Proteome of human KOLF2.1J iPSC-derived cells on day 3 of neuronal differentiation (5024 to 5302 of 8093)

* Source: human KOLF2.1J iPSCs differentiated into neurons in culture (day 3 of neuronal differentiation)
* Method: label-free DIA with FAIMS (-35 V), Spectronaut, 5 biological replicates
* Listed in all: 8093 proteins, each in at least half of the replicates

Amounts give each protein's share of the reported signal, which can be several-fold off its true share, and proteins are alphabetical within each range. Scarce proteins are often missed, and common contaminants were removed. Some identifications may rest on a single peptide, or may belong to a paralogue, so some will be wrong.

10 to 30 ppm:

| Gene name | Protein |
| --- | --- |
| A0A3B3ITR4 | Krev interaction trapped protein 1 |
| ABT1 | Activator of basal transcription 1 |
| ACAP3 | Arf-GAP with coiled-coil, ANK repeat and PH domain-containing protein 3 |
| ACOT8 | Acyl-coenzyme A thioesterase 8 |
| ACSF3 | Malonate--CoA ligase ACSF3, mitochondrial |
| ACSS3 | Acyl-CoA synthetase short-chain family member 3, mitochondrial |
| ACYP2 | Acylphosphatase-2 |
| ADGRB1 | Adhesion G protein-coupled receptor B1 |
| AKR1C2 | Aldo-keto reductase family 1 member C2 |
| AMACR | Alpha-methylacyl-CoA racemase |
| AP1S2 | AP complex subunit sigma |
| AP5M1 | AP-5 complex subunit mu-1 |
| APAF1 | Apoptotic protease-activating factor 1 |
| APBA3 | Amyloid-beta A4 precursor protein-binding family A member 3 |
| ARF6 | ADP-ribosylation factor 6 |
| ARHGAP10 | Rho GTPase-activating protein 10 |
| ARHGAP21 | Rho GTPase-activating protein 21 |
| ARHGAP9 | Rho GTPase-activating protein 9 |
| ARID4B | AT-rich interactive domain-containing protein 4B |
| ARPC5L | Actin-related protein 2/3 complex subunit 5-like protein |
| ASB3 | Ankyrin repeat and SOCS box protein 3 |
| ASTE1 | Single-strand DNA endonuclease ASTE1 |
| ATE1 | Arginyl-tRNA--protein transferase 1 |
| ATP11B | Phospholipid-transporting ATPase IF |
| ATP5PF | ATP synthase peripheral stalk subunit F6, mitochondrial |
| ATRN | Attractin |
| B3GLCT | Beta-1,3-glucosyltransferase |
| BAG2 | BAG family molecular chaperone regulator 2 |
| BAP1 | Ubiquitin carboxyl-terminal hydrolase BAP1 |
| BCL2L13 | Bcl-2-like protein 13 |
| BLTP3A | Bridge-like lipid transfer protein family member 3A |
| BLVRB | Flavin reductase (NADPH) |
| BRCC3 | Lys-63-specific deubiquitinase BRCC36 |
| BRPF1 | Peregrin |
| BRPF3 | Bromodomain and PHD finger-containing protein 3 |
| C17orf75 | Protein Njmu-R1 |
| C1QL1 | C1q-related factor |
| C8orf88 | Uncharacterized protein C8orf88 |
| CALB1 | Calbindin |
| CBFA2T3 | Protein CBFA2T3 |
| CCDC12 | Coiled-coil domain-containing protein 12 |
| CCDC51 | Mitochondrial potassium channel |
| CCNK | Cyclin-K |
| CDC45 | Cell division control protein 45 homolog |
| CDK5RAP1 | Mitochondrial tRNA methylthiotransferase CDK5RAP1 |
| CDK5RAP2 | CDK5 regulatory subunit-associated protein 2 |
| CDON | Cell adhesion molecule-related/down-regulated by oncogenes |
| CEBPB | CCAAT/enhancer-binding protein beta |
| CENPH | Centromere protein H |
| CENPO | Centromere protein O |
| CEP76 | Centrosomal protein of 76 kDa |
| CHD6 | Chromodomain-helicase-DNA-binding protein 6 |
| CHDH | Choline dehydrogenase, mitochondrial |
| CHN2 | Beta-chimaerin |
| CNOT6 | CCR4-NOT transcription complex subunit 6 |
| COQ8B | Atypical kinase COQ8B, mitochondrial |
| CSNK1G2 | Casein kinase I isoform gamma-2 |
| CTDSP2 | Carboxy-terminal domain RNA polymerase II polypeptide A small phosphatase 2 |
| CTSL | Procathepsin L |
| CWH43 | PGAP2-interacting protein |
| CYTH1 | Cytohesin-1 |
| DAAM1 | Disheveled-associated activator of morphogenesis 1 |
| DACH1 | Dachshund homolog 1 |
| DCAF8 | DDB1- and CUL4-associated factor 8 |
| DCUN1D3 | DCN1-like protein 3 |
| DDHD2 | Triacylglycerol hydrolase DDHD2 |
| DEF8 | Differentially expressed in FDCP 8 homolog |
| DENND4C | DENN domain-containing protein 4C |
| DGKZ | Diacylglycerol kinase zeta |
| DNAJC6 | Auxilin |
| DNLZ | DNL-type zinc finger protein |
| DPH6 | Diphthine--ammonia ligase |
| DPY19L3 | Protein C-mannosyl-transferase DPY19L3 |
| DTX2 | Probable E3 ubiquitin-protein ligase DTX2 |
| DTX3 | Probable E3 ubiquitin-protein ligase DTX3 |
| EDC3 | Enhancer of mRNA-decapping protein 3 |
| EFR3B | Protein EFR3 homolog B |
| EIF2AK3 | Eukaryotic translation initiation factor 2-alpha kinase 3 |
| EIF2B2 | Translation initiation factor eIF2B subunit beta |
| ELP6 | Elongator complex protein 6 |
| EML2 | Echinoderm microtubule-associated protein-like 2 |
| ENPP1 | Ectonucleotide pyrophosphatase/phosphodiesterase family member 1 |
| ENTPD6 | Ectonucleoside triphosphate diphosphohydrolase 6 |
| EPHB4 | Ephrin type-B receptor 4 |
| EPHX2 | Bifunctional epoxide hydrolase 2 |
| EPS8L1 | Epidermal growth factor receptor kinase substrate 8-like protein 1 |
| F11R | Junctional adhesion molecule A |
| FARS2 | Phenylalanine--tRNA ligase, mitochondrial |
| FASTKD1 | FAST kinase domain-containing protein 1, mitochondrial |
| FBXO38 | F-box only protein 38 |
| FBXO5 | F-box only protein 5 |
| FIG4 | Polyphosphoinositide phosphatase |
| FN3K | Fructosamine-3-kinase |
| FOXP2 | Forkhead box protein P2 |
| FOXRED2 | FAD-dependent oxidoreductase domain-containing protein 2 |
| FPGT | Fucose-1-phosphate guanylyltransferase |
| FSAF1 | 40S small subunit processome assembly factor 1 |
| GABRB3 | Gamma-aminobutyric acid receptor subunit beta-3 |
| GAP43 | Neuromodulin |
| GDF15 | Growth/differentiation factor 15 |
| GDPD1 | Lysophospholipase D GDPD1 |
| GFPT2 | Glutamine--fructose-6-phosphate aminotransferase [isomerizing] 2 |
| GGACT | Gamma-glutamylaminecyclotransferase |
| GMPPA | Mannose-1-phosphate guanylyltransferase regulatory subunit alpha |
| GOLM1 | Golgi membrane protein 1 |
| GPN3 | GPN-loop GTPase 3 |
| GSDMD | Gasdermin-D |
| GTPBP3 | 5-taurinomethyluridine-[tRNA] synthase subunit GTPB3, mitochondrial |
| HACL1 | 2-hydroxyacyl-CoA lyase 1 |
| HAUS3 | HAUS augmin-like complex subunit 3 |
| HELZ2 | 3'-5' exoribonuclease HELZ2 |
| HPS3 | BLOC-2 complex member HPS3 |
| IDH3G | Isocitrate dehydrogenase [NAD] subunit gamma, mitochondrial |
| IFT140 | Intraflagellar transport protein 140 homolog |
| IGFBP2 | Insulin-like growth factor-binding protein 2 |
| INO80C | INO80 complex subunit C |
| ITGB4 | Integrin beta-4 |
| ITSN2 | Intersectin-2 |
| KCTD1 | BTB/POZ domain-containing protein KCTD1 |
| KDM6B | Lysine-specific demethylase 6B |
| KIF3B | Kinesin-like protein KIF3B |
| KMT2B | Histone-lysine N-methyltransferase 2B |
| KTI12 | Protein KTI12 homolog |
| LCLAT1 | Lysocardiolipin acyltransferase 1 |
| LRR1 | Leucine-rich repeat protein 1 |
| LRRC8D | Volume-regulated anion channel subunit LRRC8D |
| LRRN1 | Leucine-rich repeat neuronal protein 1 |
| LYPLAL1 | Lysophospholipase-like protein 1 |
| MAD2L1BP | MAD2L1-binding protein |
| MAFG | Transcription factor MafG |
| MAP3K11 | Mitogen-activated protein kinase kinase kinase 11 |
| MAPK8IP2 | C-Jun-amino-terminal kinase-interacting protein 2 |
| MBTD1 | MBT domain-containing protein 1 |
| METTL25 | Probable methyltransferase-like protein 25 |
| METTL2B | tRNA N(3)-cytidine methyltransferase METTL2B |
| MIA2 | Melanoma inhibitory activity protein 2 |
| MIB1 | E3 ubiquitin-protein ligase MIB1 |
| MINDY2 | Ubiquitin carboxyl-terminal hydrolase MINDY-2 |
| MIPEP | Mitochondrial intermediate peptidase |
| MMTAG2 | Multiple myeloma tumor-associated protein 2 |
| MPHOSPH6 | M-phase phosphoprotein 6 |
| MPP2 | MAGUK p55 subfamily member 2 |
| MSL2 | E3 ubiquitin-protein ligase MSL2 |
| MT-ND3 | NADH-ubiquinone oxidoreductase chain 3 |
| MUTYH | Adenine DNA glycosylase |
| MYH1 | Myosin-1 |
| NAA40 | N-alpha-acetyltransferase 40 |
| NADK | NAD kinase |
| NCS1 | Neuronal calcium sensor 1 |
| NDRG2 | Protein NDRG2 |
| NFATC3 | Nuclear factor of activated T-cells, cytoplasmic 3 |
| NFU1 | NFU1 iron-sulfur cluster scaffold homolog, mitochondrial |
| NKRF | NF-kappa-B-repressing factor |
| NME7 | Nucleoside diphosphate kinase homolog 7 |
| NUDT19 | Acyl-coenzyme A diphosphatase NUDT19 |
| ODC1 | Ornithine decarboxylase |
| OGFOD3 | 2-oxoglutarate and iron-dependent oxygenase domain-containing protein 3 |
| OTUD7B | OTU domain-containing protein 7B |
| PACS2 | Phosphofurin acidic cluster sorting protein 2 |
| PAGR1 | PAXIP1-associated glutamate-rich protein 1 |
| PAX3 | Paired box protein Pax-3 |
| PCDHGB7 | Protocadherin gamma-B7 |
| PCYOX1L | Prenylcysteine oxidase 1-like |
| PDE3B | cGMP-inhibited 3',5'-cyclic phosphodiesterase 3B |
| PDRG1 | p53 and DNA damage-regulated protein 1 |
| PFKFB2 | 6-phosphofructo-2-kinase/fructose-2,6-bisphosphatase 2 |
| PGBD5 | PiggyBac transposable element-derived protein 5 |
| PHACTR4 | Phosphatase and actin regulator 4 |
| PHF23 | PHD finger protein 23 |
| PHLDB1 | Pleckstrin homology-like domain family B member 1 |
| PIGK | GPI-anchor transamidase |
| PIK3R1 | Phosphatidylinositol 3-kinase regulatory subunit alpha |
| PIMREG | Protein PIMREG |
| PIR | Pirin |
| PLEKHJ1 | Pleckstrin homology domain-containing family J member 1 |
| PLXNA2 | Plexin-A2 |
| POGK | Pogo transposable element with KRAB domain |
| POLR3H | DNA-directed RNA polymerase III subunit RPC8 |
| POMGNT1 | Protein O-linked-mannose beta-1,2-N-acetylglucosaminyltransferase 1 |
| PRKG1 | cGMP-dependent protein kinase 1 |
| PRMT7 | Protein arginine N-methyltransferase 7 |
| PRR12 | Proline-rich protein 12 |
| PRR36 | Proline-rich protein 36 |
| PRSS23 | Serine protease 23 |
| RAB12 | Ras-related protein Rab-12 |
| RAB39B | Ras-related protein Rab-39B |
| RAPH1 | Ras-associated and pleckstrin homology domains-containing protein 1 |
| RARS2 | Probable arginine--tRNA ligase, mitochondrial |
| RASA2 | Ras GTPase-activating protein 2 |
| RBM23 | Probable RNA-binding protein 23 |
| RCCD1 | RCC1 domain-containing protein 1 |
| RCOR3 | REST corepressor 3 |
| REEP1 | Receptor expression-enhancing protein 1 |
| REL | Proto-oncogene c-Rel |
| RGP1 | RAB6A-GEF complex partner protein 2 |
| RHOG | Rho-related GTP-binding protein RhoG |
| RIMS4 | Regulating synaptic membrane exocytosis protein 4 |
| RIPK1 | Receptor-interacting serine/threonine-protein kinase 1 |
| RMND1 | Required for meiotic nuclear division protein 1 homolog |
| ROGDI | Protein rogdi homolog |
| RPL36A | Ribosomal protein L36a |
| RPP21 |  |
| RRP15 | RRP15-like protein |
| RTN4IP1 | NAD(P)H oxidoreductase RTN4IP1, mitochondrial |
| RUSF1 | RUS family member 1 |
| SAC3D1 | SAC3 domain-containing protein 1 |
| SCAPER | S phase cyclin A-associated protein in the endoplasmic reticulum |
| SDK1 | Protein sidekick-1 |
| SELENOT | Thioredoxin reductase-like selenoprotein T |
| SEPTIN3 | Neuronal-specific septin-3 |
| SGIP1 | SH3-containing GRB2-like protein 3-interacting protein 1 |
| SH3BGRL2 | SH3 domain-binding glutamic acid-rich-like protein 2 |
| SH3RF1 | E3 ubiquitin-protein ligase SH3RF1 |
| SIX4 | Homeobox protein SIX4 |
| SLC37A4 | Glucose-6-phosphate exchanger SLC37A4 |
| SLC4A1AP | Kanadaptin |
| SMARCAL1 | SWI/SNF-related matrix-associated actin-dependent regulator of chromatin subfamily A-like protein 1 |
| SMPD1 | Sphingomyelin phosphodiesterase |
| SNRK | SNF-related serine/threonine-protein kinase |
| SNX15 | Sorting nexin-15 |
| SP3 | Transcription factor Sp3 |
| SPIN2A/SPIN2B | Spindlin-2A |
| ST3GAL2 | CMP-N-acetylneuraminate-beta-galactosamide-alpha-2,3-sialyltransferase 2 |
| STARD3NL | STARD3 N-terminal-like protein |
| STK11IP | Serine/threonine-protein kinase 11-interacting protein |
| STK32C | Serine/threonine-protein kinase 32C |
| STK4 | Serine/threonine-protein kinase 4 |
| STON2 | Stonin-2 |
| SUV39H2 | Histone-lysine N-methyltransferase SUV39H2 |
| SYT11 | Synaptotagmin-11 |
| TBC1D16 | TBC1 domain family member 16 |
| TBC1D9B | TBC1 domain family member 9B |
| TCEAL4 | Transcription elongation factor A protein-like 4 |
| TENM4 | Teneurin-4 |
| TERF1 | Telomeric repeat-binding factor 1 |
| THEMIS2 | Protein THEMIS2 |
| THOC3 | THO complex subunit 3 |
| TIMM21 | Mitochondrial import inner membrane translocase subunit Tim21 |
| TIMMDC1 | Complex I assembly factor TIMMDC1, mitochondrial |
| TIPRL | TIP41-like protein |
| TK1 | Thymidine kinase, cytosolic |
| TMEM104 | Transmembrane protein 104 |
| TNIP1 | TNFAIP3-interacting protein 1 |
| TOR1A | Torsin-1A |
| TPPP3 | Tubulin polymerization-promoting protein family member 3 |
| TRAPPC5 | Trafficking protein particle complex subunit 5 |
| TRIM13 | E3 ubiquitin-protein ligase TRIM13 |
| TRIM2 | Tripartite motif-containing protein 2 |
| TSC22D1 | TSC22 domain family protein 1 |
| TSC22D4 | TSC22 domain family protein 4 |
| TTPAL | Alpha-tocopherol transfer protein-like |
| U2AF1 | Splicing factor U2AF 35 kDa subunit |
| UBE2Z | Ubiquitin-conjugating enzyme E2 Z |
| UBXN6 | UBX domain-containing protein 6 |
| UCK1 | Uridine-cytidine kinase 1 |
| UNG | Uracil-DNA glycosylase |
| UQCC2 | Ubiquinol-cytochrome c reductase complex assembly factor 2 |
| USP28 | Ubiquitin carboxyl-terminal hydrolase 28 |
| USP37 | Ubiquitin carboxyl-terminal hydrolase 37 |
| VANGL1 | Vang-like protein 1 |
| VAT1L | Synaptic vesicle membrane protein VAT-1 homolog-like |
| VPS41 | Vacuolar protein sorting-associated protein 41 homolog |
| VPS8 | Vacuolar protein sorting-associated protein 8 homolog |
| VRK2 | Serine/threonine-protein kinase VRK2 |
| WDR41 | WD repeat-containing protein 41 |
| WDR62 | WD repeat-containing protein 62 |
| WRAP73 | WD repeat-containing protein WRAP73 |
| WRN | Bifunctional 3'-5' exonuclease/ATP-dependent helicase WRN |
| YES1 | Tyrosine-protein kinase Yes |
| ZBTB12 | Zinc finger and BTB domain-containing protein 12 |
| ZDHHC17 | Palmitoyltransferase ZDHHC17 |
| ZDHHC4 | Palmitoyltransferase ZDHHC4 |
| ZGPAT | Zinc finger CCCH-type with G patch domain-containing protein |
| ZNF148 | Zinc finger protein 148 |
| ZNF184 | Zinc finger protein 184 |
| ZNF444 | Zinc finger protein 444 |
| ZNF639 | Zinc finger protein 639 |
| ZNHIT2 | Zinc finger HIT domain-containing protein 2 |
| ZSWIM8 | Zinc finger SWIM domain-containing protein 8 |